Title: Bag4 – BAG cochaperone 4 in Rattus norvegicus

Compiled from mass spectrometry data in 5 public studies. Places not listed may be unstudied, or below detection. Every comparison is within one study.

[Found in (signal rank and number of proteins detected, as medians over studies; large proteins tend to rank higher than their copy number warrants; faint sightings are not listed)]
• neurointermediate lobe of pituitary	#2700 of 7300 (2 studies)
• frontal cortex	#3900 of 6700 (1 study)
• INS-1E cells	#6600 of 10000 (1 study)

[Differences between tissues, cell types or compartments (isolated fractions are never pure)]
• nucleus vs total lysate [Rattus norvegicus INS-1E cells]: 3× higher (n=3)

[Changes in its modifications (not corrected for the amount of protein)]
• S180 phosphorylation (F1M3K6): myocardial hypertrophy and fibrosis model vs control [rat cardiac cells in an in vitro model of myocardial hypertrophy and fibrosis]: 2× higher (n=3)